**Oryza sativa Carboxypeptidase (LOC_Os11g24510)**

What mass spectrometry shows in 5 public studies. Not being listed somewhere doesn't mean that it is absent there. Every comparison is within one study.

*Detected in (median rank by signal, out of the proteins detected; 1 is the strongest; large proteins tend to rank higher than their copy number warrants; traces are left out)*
leaf (Oryza sativa with Magnaporthe oryzae) — #370 of 2300 (1 study)
leaf — #920 of 2200 (4 studies, 720 to 2300)
seed — #2000 of 6000 (1 study)
shoot — #2700 of 4300 (1 study)
shoot (Oryza sativa with Rhizoctonia solani) — #2800 of 4300 (1 study)